**hbs1 (Elongation factor 1 alpha-like protein) in Schizosaccharomyces pombe [O74774]**

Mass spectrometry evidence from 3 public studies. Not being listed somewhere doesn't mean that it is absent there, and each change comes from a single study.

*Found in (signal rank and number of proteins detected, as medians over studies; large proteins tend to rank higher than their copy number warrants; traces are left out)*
• cultured cells — no. 1700 of 2400 (1 study)

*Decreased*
• phosphate-free medium for 24 h vs before starvation, in Schizosaccharomyces pombe whole-cell lysates: 1.4-fold
• phosphate starvation for 12 h vs phosphate-replete medium, in culture medium of Schizosaccharomyces pombe cells grown in defined synthetic medium for 12 h: 1.7-fold (n=3)